V5HXT3 – Putative cuticle protein 64, Ixodes ricinus

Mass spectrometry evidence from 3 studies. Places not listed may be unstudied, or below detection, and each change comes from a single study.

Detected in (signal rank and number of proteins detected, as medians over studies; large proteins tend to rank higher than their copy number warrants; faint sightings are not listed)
  midgut — #140 of 820 (3 studies, 140 to 230)

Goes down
  two days of feeding vs unfed [midgut of Ixodes ricinus nymphs]: 4.4x (n=3)
  fully fed vs unfed [midgut of Ixodes ricinus nymphs]: quantified only in unfed (n=3)
  5 days of feeding vs unfed [midgut of adult female Ixodes ricinus ticks]: 3.1x (n=3)
  11 days after detachment vs unfed [midgut of adult female Ixodes ricinus ticks]: quantified only in Unfed (n=3)